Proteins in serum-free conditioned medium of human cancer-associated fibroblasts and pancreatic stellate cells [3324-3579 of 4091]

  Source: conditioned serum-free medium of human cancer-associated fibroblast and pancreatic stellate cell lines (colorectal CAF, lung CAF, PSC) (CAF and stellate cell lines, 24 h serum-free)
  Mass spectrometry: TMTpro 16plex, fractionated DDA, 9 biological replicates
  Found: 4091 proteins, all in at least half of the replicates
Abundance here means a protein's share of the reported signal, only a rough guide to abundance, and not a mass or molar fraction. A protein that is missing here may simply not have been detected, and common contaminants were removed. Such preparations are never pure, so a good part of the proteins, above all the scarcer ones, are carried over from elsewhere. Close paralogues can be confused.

  FN3K Fructosamine-3-kinase; 21 ppm
  LAMTOR1 Ragulator complex protein LAMTOR1; 21 ppm
  PSMG2 Proteasome assembly chaperone 2; 21 ppm
  LRP6 Low-density lipoprotein receptor-related protein 6; 21 ppm, detected in 6 of 9
  EXOSC1 Exosome complex component CSL4; 21 ppm
  CHCHD2 Coiled-coil-helix-coiled-coil-helix domain-containing protein 2; 21 ppm
  VPS11 Vacuolar protein sorting-associated protein 11 homolog; 21 ppm
  LARP4 La-related protein 4; 21 ppm
  NKRF NF-kappa-B-repressing factor; 21 ppm
  CCDC112 Coiled-coil domain-containing protein 112; 21 ppm, detected in 6 of 9
  ARL8A ADP-ribosylation factor-like protein 8A; 21 ppm, detected in 6 of 9
  ICOSLG ICOS ligand; 21 ppm
  DSC2 Desmocollin-2; 21 ppm
  NCBP2 Nuclear cap-binding protein subunit 2; 21 ppm
  RAB11FIP5 Rab11 family-interacting protein 5; 21 ppm, detected in 6 of 9
  AKT2 RAC-beta serine/threonine-protein kinase; 21 ppm
  SRGAP1 SLIT-ROBO Rho GTPase-activating protein 1; 21 ppm, detected in 6 of 9
  NIPBL Nipped-B-like protein; 21 ppm
  PTP4A2 Protein tyrosine phosphatase type IVA 2; 21 ppm, detected in 6 of 9
  VPS37C Vacuolar protein sorting-associated protein 37C; 21 ppm
  FAF2 FAS-associated factor 2; 21 ppm, detected in 6 of 9
  RAVER1 Ribonucleoprotein PTB-binding 1; 21 ppm
  NOP10 H/ACA ribonucleoprotein complex subunit 3; 21 ppm
  SEMA6B Semaphorin-6B; 21 ppm
  ARFIP2 Arfaptin-2; 21 ppm
  HIP1R Huntingtin-interacting protein 1-related protein; 21 ppm
  HEG1 Protein HEG homolog 1; 21 ppm, detected in 6 of 9
  DDHD2 Triacylglycerol hydrolase DDHD2; 21 ppm, detected in 6 of 9
  TRAPPC4 Trafficking protein particle complex subunit 4; 20 ppm
  FNBP4 Formin-binding protein 4; 20 ppm, detected in 6 of 9
  ADAMTS15 A disintegrin and metalloproteinase with thrombospondin motifs 15; 20 ppm, detected in 6 of 9
  NUSAP1 Nucleolar and spindle-associated protein 1; 20 ppm
  ERBB3 Receptor tyrosine-protein kinase erbB-3; 20 ppm, detected in 6 of 9
  ENSEMBL:ENSBTAP00000024466 (Bos taurus) 44 kDa protein; 20 ppm, detected in 6 of 9
  INTS13 Integrator complex subunit 13; 20 ppm
  GPATCH11 G patch domain-containing protein 11; 20 ppm
  CKAP2 Cytoskeleton-associated protein 2; 20 ppm
  SP1 Transcription factor Sp1; 20 ppm
  COA6 Cytochrome c oxidase assembly factor 6 homolog; 20 ppm
  GCC2 GRIP and coiled-coil domain-containing protein 2; 20 ppm, detected in 6 of 9
  TMED8 Protein TMED8; 20 ppm
  TSC22D4 TSC22 domain family protein 4; 20 ppm
  ZNF598 E3 ubiquitin-protein ligase ZNF598; 20 ppm
  VPS50 Syndetin; 20 ppm
  PTPN6 Tyrosine-protein phosphatase non-receptor type 6; 20 ppm
  SLAIN2 SLAIN motif-containing protein 2; 20 ppm
  PATL1 Protein PAT1 homolog 1; 20 ppm
  MAPRE2 Microtubule-associated protein RP/EB family member 2; 20 ppm
  TRIO Triple functional domain protein; 20 ppm
  LIPH Lipase member H; 20 ppm
  GSTK1 Glutathione S-transferase kappa 1; 20 ppm
  ZNF148 Zinc finger protein 148; 20 ppm, detected in 6 of 9
  NFYA Nuclear transcription factor Y subunit alpha; 20 ppm
  NFYB Nuclear transcription factor Y subunit beta; 20 ppm
  PPP2R1B Serine/threonine-protein phosphatase 2A 65 kDa regulatory subunit A beta isoform; 20 ppm
  RBMXL1 RNA binding motif protein, X-linked-like-1; 20 ppm
  ABI3BP Target of Nesh-SH3; 20 ppm, detected in 6 of 9
  UTP15 U3 small nucleolar RNA-associated protein 15 homolog; 20 ppm, detected in 6 of 9
  BRIX1 Ribosome biogenesis protein BRX1 homolog; 20 ppm
  GCA Grancalcin; 20 ppm
  LHPP Phospholysine phosphohistidine inorganic pyrophosphate phosphatase; 20 ppm, detected in 6 of 9
  KIAA0319L Dyslexia-associated protein KIAA0319-like protein; 20 ppm, detected in 6 of 9
  MBD2 Methyl-CpG-binding domain protein 2; 20 ppm, detected in 6 of 9
  CCNA2 Cyclin-A2; 20 ppm
  H2AC25 Histone H2A type 3; 20 ppm, detected in 6 of 9
  RAB8A Ras-related protein Rab-8A; 20 ppm
  TP53RK EKC/KEOPS complex subunit TP53RK; 20 ppm
  HADHA Trifunctional enzyme subunit alpha, mitochondrial; 19 ppm
  PIK3R4 Phosphoinositide 3-kinase regulatory subunit 4; 19 ppm
  RAB5A Ras-related protein Rab-5A; 19 ppm
  BOLA3 BolA-like protein 3; 19 ppm, detected in 6 of 9
  CHIA Acidic mammalian chitinase; 19 ppm, detected in 6 of 9
  CA12 Carbonic anhydrase 12; 19 ppm
  SIRPB1 Signal-regulatory protein beta-1; 19 ppm
  C1RL Complement C1r subcomponent-like protein; 19 ppm, detected in 6 of 9
  INPPL1 Phosphatidylinositol 3,4,5-trisphosphate 5-phosphatase 2; 19 ppm
  SPESP1 Sperm equatorial segment protein 1; 19 ppm, detected in 6 of 9
  EVA1B Protein eva-1 homolog B; 19 ppm
  EHMT1 Histone-lysine N-methyltransferase EHMT1; 19 ppm
  ACOT9 Acyl-coenzyme A thioesterase 9, mitochondrial; 19 ppm, detected in 6 of 9
  ABHD11 sn-1-specific diacylglycerol lipase ABHD11; 19 ppm
  UTP4 U3 small nucleolar RNA-associated protein 4 homolog; 19 ppm
  ZGPAT Zinc finger CCCH-type with G patch domain-containing protein; 19 ppm, detected in 6 of 9
  TIA1 Cytotoxic granule associated RNA binding protein TIA1; 19 ppm
  XYLT1 Xylosyltransferase 1; 19 ppm, detected in 6 of 9
  MECP2 Methyl-CpG-binding protein 2; 19 ppm, detected in 6 of 9
  FDFT1 Squalene synthase; 19 ppm
  COX19 Cytochrome c oxidase assembly protein COX19; 19 ppm, detected in 6 of 9
  PDPR Pyruvate dehydrogenase phosphatase regulatory subunit, mitochondrial; 19 ppm
  PIH1D1 PIH1 domain-containing protein 1; 19 ppm, detected in 6 of 9
  NOPCHAP1 NOP protein chaperone 1; 19 ppm
  COIL Coilin; 19 ppm
  SDCBP2 Syntenin-2; 19 ppm
  VWA2 von Willebrand factor A domain-containing protein 2; 19 ppm, detected in 6 of 9
  TMEM165 Putative divalent cation/proton antiporter TMEM165; 19 ppm
  UIMC1 BRCA1-A complex subunit RAP80; 19 ppm
  ATP6V0D1 V-type proton ATPase subunit d 1; 19 ppm
  B4GALNT1 Beta-1,4 N-acetylgalactosaminyltransferase 1; 19 ppm, detected in 6 of 9
  TPMT Thiopurine S-methyltransferase; 19 ppm
  MPG DNA-3-methyladenine glycosylase; 19 ppm
  GEMIN4 Gem-associated protein 4; 19 ppm
  GALT Galactose-1-phosphate uridylyltransferase; 19 ppm, detected in 6 of 9
  CD320 CD320 antigen; 19 ppm
  PHF3 PHD finger protein 3; 19 ppm
  WDR89 WD repeat-containing protein 89; 19 ppm, detected in 6 of 9
  CAMK2G Calcium/calmodulin-dependent protein kinase type II subunit gamma; 19 ppm
  ATP2A2 Sarcoplasmic/endoplasmic reticulum calcium ATPase 2; 19 ppm
  ZBTB8OS Protein archease; 19 ppm
  TAF10 Transcription initiation factor TFIID subunit 10; 19 ppm
  ACYP2 Acylphosphatase-2; 19 ppm
  YTHDC1 YTH domain-containing protein 1; 19 ppm
  STRN4 Striatin-4; 19 ppm, detected in 6 of 9
  SOWAHC Ankyrin repeat domain-containing protein SOWAHC; 19 ppm
  IMUP Immortalization up-regulated protein; 19 ppm
  MKLN1 Muskelin; 19 ppm
  TBC1D10B TBC1 domain family member 10B; 19 ppm
  CDKN2AIPNL CDKN2AIP N-terminal-like protein; 19 ppm, detected in 6 of 9
  SMCHD1 Structural maintenance of chromosomes flexible hinge domain-containing protein 1; 19 ppm
  CARMIL1 F-actin-uncapping protein LRRC16A; 19 ppm, detected in 6 of 9
  ITSN2 Intersectin-2; 18 ppm
  CADM4 Cell adhesion molecule 4; 18 ppm
  QPRT Nicotinate-nucleotide pyrophosphorylase [carboxylating]; 18 ppm, detected in 6 of 9
  ATP6V1D V-type proton ATPase subunit D; 18 ppm
  NME2P1 Putative nucleoside diphosphate kinase; 18 ppm
  ADISSP Adipose-secreted signaling protein; 18 ppm
  ASAP1 Arf-GAP with SH3 domain, ANK repeat and PH domain-containing protein 1; 18 ppm
  FARP1 FERM, ARHGEF and pleckstrin domain-containing protein 1; 18 ppm, detected in 6 of 9
  TOR3A Torsin-3A; 18 ppm
  RPL7L1 Ribosomal protein uL30-like; 18 ppm
  ATF1 Cyclic AMP-dependent transcription factor ATF-1; 18 ppm, detected in 6 of 9
  RALB Ras-related protein Ral-B; 18 ppm
  STRIP1 Striatin-interacting protein 1; 18 ppm
  CFAP298 Cilia- and flagella-associated protein 298; 18 ppm
  ESS2 Splicing factor ESS-2 homolog; 18 ppm
  FXYD2 Sodium/potassium-transporting ATPase subunit gamma; 18 ppm, detected in 8 of 9
  EPS8 Epidermal growth factor receptor kinase substrate 8; 18 ppm
  C11orf98 Uncharacterized protein C11orf98; 18 ppm
  PTPRG Receptor-type tyrosine-protein phosphatase gamma; 18 ppm, detected in 6 of 9
  SUDS3 Sin3 histone deacetylase corepressor complex component SDS3; 18 ppm, detected in 6 of 9
  RRAGC Ras-related GTP-binding protein C; 18 ppm
  PCBD2 Pterin-4-alpha-carbinolamine dehydratase 2; 18 ppm
  C11orf68 UPF0696 protein C11orf68; 18 ppm
  PYGO2 Pygopus homolog 2; 18 ppm
  SEH1L Nucleoporin SEH1; 18 ppm
  ZFP91 E3 ubiquitin-protein ligase ZFP91; 18 ppm
  SLITRK6 SLIT and NTRK-like protein 6; 18 ppm
  SELENOM Selenoprotein M; 18 ppm
  SKIC3 Superkiller complex protein 3; 18 ppm, detected in 6 of 9
  POLE4 DNA polymerase epsilon subunit 4; 18 ppm
  XIAP E3 ubiquitin-protein ligase XIAP; 18 ppm
  GLS Glutaminase kidney isoform, mitochondrial; 18 ppm, detected in 6 of 9
  RANGRF Ran guanine nucleotide release factor; 18 ppm, detected in 6 of 9
  ATXN7L3B Ataxin-7-like protein 3B; 18 ppm
  CACTIN Splicing factor Cactin; 18 ppm
  GSTT2B Glutathione S-transferase theta-2B; 18 ppm, detected in 6 of 9
  NXT1 NTF2-related export protein 1; 18 ppm, detected in 6 of 9
  CDKN2AIP CDKN2A-interacting protein; 18 ppm, detected in 6 of 9
  KISS1 Metastasis-suppressor KiSS-1; 18 ppm, detected in 6 of 9
  XYLB Xylulose kinase; 18 ppm
  PRMT6 Protein arginine N-methyltransferase 6; 18 ppm
  MINDY3 Ubiquitin carboxyl-terminal hydrolase MINDY-3; 17 ppm
  STX4 Syntaxin-4; 17 ppm, detected in 6 of 9
  FAM177A1 Protein FAM177A1; 17 ppm
  UBE2B Ubiquitin-conjugating enzyme E2 B; 17 ppm, detected in 7 of 9
  PPP1R35 Protein phosphatase 1 regulatory subunit 35; 17 ppm
  ERCC2 General transcription and DNA repair factor IIH helicase subunit XPD; 17 ppm
  COMMD3 COMM domain-containing protein 3; 17 ppm
  IL13RA2 Interleukin-13 receptor subunit alpha-2; 17 ppm, detected in 6 of 9
  MRPL1 Large ribosomal subunit protein uL1m; 17 ppm
  NSMAF Protein FAN; 17 ppm, detected in 6 of 9
  MAK16 Protein MAK16 homolog; 17 ppm
  CIP2A Protein CIP2A; 17 ppm
  SH3BP4 SH3 domain-binding protein 4; 17 ppm, detected in 6 of 9
  NEDD1 Protein NEDD1; 17 ppm, detected in 6 of 9
  SCYL1 N-terminal kinase-like protein; 17 ppm
  COPRS Coordinator of PRMT5 and differentiation stimulator; 17 ppm
  NECAP1 Adaptin ear-binding coat-associated protein 1; 17 ppm
  EXOSC3 Exosome complex component RRP40; 17 ppm, detected in 6 of 9
  POLR1E DNA-directed RNA polymerase I subunit RPA49; 17 ppm
  TSR2 Pre-rRNA-processing protein TSR2 homolog; 17 ppm, detected in 6 of 9
  FIBP Acidic fibroblast growth factor intracellular-binding protein; 17 ppm
  CLPB Mitochondrial disaggregase; 17 ppm
  ISCA2 Iron-sulfur cluster assembly 2 homolog, mitochondrial; 17 ppm
  RTN1 Reticulon-1; 17 ppm, detected in 6 of 9
  COX16 Cytochrome c oxidase assembly protein COX16 homolog, mitochondrial; 17 ppm
  GNA13 Guanine nucleotide-binding protein subunit alpha-13; 17 ppm, detected in 6 of 9
  VPS36 Vacuolar protein-sorting-associated protein 36; 17 ppm
  TFF2 Trefoil factor 2; 17 ppm
  CCNH Cyclin-H; 17 ppm
  DOCK7 Dedicator of cytokinesis protein 7; 17 ppm, detected in 6 of 9
  GSDME Gasdermin-E; 16 ppm, detected in 6 of 9
  TNFRSF1B Tumor necrosis factor receptor superfamily member 1B; 16 ppm, detected in 6 of 9
  MITD1 MIT domain-containing protein 1; 16 ppm
  WASHC4 WASH complex subunit 4; 16 ppm, detected in 6 of 9
  SDE2 Splicing regulator SDE2; 16 ppm, detected in 6 of 9
  WASH2P WAS protein family homolog 2; 16 ppm, detected in 6 of 9
  EGLN1 Egl nine homolog 1; 16 ppm, detected in 6 of 9
  CNOT7 CCR4-NOT transcription complex subunit 7; 16 ppm
  DDX20 Probable ATP-dependent RNA helicase DDX20; 16 ppm, detected in 6 of 9
  PRPSAP2 Phosphoribosyl pyrophosphate synthase-associated protein 2; 16 ppm
  GGPS1 Geranylgeranyl pyrophosphate synthase; 16 ppm, detected in 6 of 9
  ACTR1B Beta-centractin; 16 ppm
  DNAJC21 DnaJ homolog subfamily C member 21; 16 ppm
  UACA Uveal autoantigen with coiled-coil domains and ankyrin repeats; 16 ppm, detected in 8 of 9
  VAMP7 Vesicle-associated membrane protein 7; 16 ppm, detected in 6 of 9
  CNOT9 CCR4-NOT transcription complex subunit 9; 16 ppm
  ITGA4 Integrin alpha-4; 16 ppm
  ATF7IP Activating transcription factor 7-interacting protein 1; 16 ppm
  ENAM Enamelin; 16 ppm
  PARD3 Partitioning defective 3 homolog; 16 ppm
  PARVB Beta-parvin; 16 ppm
  GTF3C1 General transcription factor 3C polypeptide 1; 16 ppm, detected in 6 of 9
  TFF3 Trefoil factor 3; 16 ppm, detected in 6 of 9
  PKP1 Plakophilin-1; 16 ppm, detected in 6 of 9
  FLRT3 Leucine-rich repeat transmembrane protein FLRT3; 16 ppm
  CUSTOS Protein CUSTOS; 16 ppm, detected in 6 of 9
  GOLGA7 Golgin subfamily A member 7; 16 ppm
  PSG5 Pregnancy-specific beta-1-glycoprotein 5; 16 ppm, detected in 6 of 9
  YJU2 Splicing factor YJU2; 16 ppm
  GOLGA2 Golgin subfamily A member 2; 16 ppm
  NUP54 Nucleoporin p54; 16 ppm
  CENPF Centromere protein F; 16 ppm, detected in 6 of 9
  MAPT Microtubule-associated protein tau; 16 ppm
  KIF1B Kinesin-like protein KIF1B; 16 ppm, detected in 6 of 9
  COG3 Conserved oligomeric Golgi complex subunit 3; 16 ppm
  H2AZ2 Histone H2A.V; 16 ppm
  RABEPK Rab9 effector protein with kelch motifs; 16 ppm, detected in 6 of 9
  STIM1 Stromal interaction molecule 1; 16 ppm
  CDC123 Translation initiation factor eIF2 assembly protein; 16 ppm, detected in 6 of 9
  APPL1 DCC-interacting protein 13-alpha; 16 ppm, detected in 6 of 9
  FNBP1 Formin-binding protein 1; 16 ppm, detected in 6 of 9
  NUP210 Nuclear pore membrane glycoprotein 210; 16 ppm, detected in 6 of 9
  ZNF41 Zinc finger protein 41; 16 ppm, detected in 6 of 9
  CIB1 Calcium and integrin-binding protein 1; 16 ppm
  CDCA5 Sororin; 16 ppm, detected in 6 of 9
  COG7 Conserved oligomeric Golgi complex subunit 7; 16 ppm
  SDSL Serine dehydratase-like; 16 ppm
  PRKRA Interferon-inducible double-stranded RNA-dependent protein kinase activator A; 16 ppm, detected in 6 of 9
  PSG4 Pregnancy-specific beta-1-glycoprotein 4; 16 ppm, detected in 6 of 9
  ELFN1 Protein ELFN1; 16 ppm
  SCAMP1 Secretory carrier-associated membrane protein 1; 16 ppm
  SYNPO Synaptopodin; 16 ppm, detected in 6 of 9
  KIF2C Kinesin-like protein KIF2C; 16 ppm
  MOGS Mannosyl-oligosaccharide glucosidase; 15 ppm
  IPO8 Importin-8; 15 ppm
  EDC3 Enhancer of mRNA-decapping protein 3; 15 ppm, detected in 6 of 9
  EXOC3 Exocyst complex component 3; 15 ppm, detected in 6 of 9
  ACE Angiotensin-converting enzyme; 15 ppm, detected in 6 of 9
  PPIG Peptidyl-prolyl cis-trans isomerase G; 15 ppm
  ENSEMBL:ENSBTAP00000023402 (Bos taurus) 46 kDa protein; 15 ppm, detected in 6 of 9
  DHX37 Probable ATP-dependent RNA helicase DHX37; 15 ppm, detected in 6 of 9
  TNFRSF10A Tumor necrosis factor receptor superfamily member 10A; 15 ppm
  RRM2B Ribonucleoside-diphosphate reductase subunit M2 B; 15 ppm, detected in 6 of 9
  MPHOSPH8 M-phase phosphoprotein 8; 15 ppm
  HOMER1 Homer protein homolog 1; 15 ppm, detected in 6 of 9
  GTPBP1 GTP-binding protein 1; 15 ppm, detected in 6 of 9